PA 37:4

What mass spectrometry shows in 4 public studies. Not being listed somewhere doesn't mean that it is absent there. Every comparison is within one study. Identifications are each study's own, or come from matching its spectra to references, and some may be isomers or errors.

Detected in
prostate (Homo sapiens): 1 study
sciatic nerve (Mus musculus): 1 study
kidney (Mus musculus): 1 study

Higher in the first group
10 days after rotator cuff tear vs before tear [left supraspinatus muscle of rats]: 6.2× (n=5)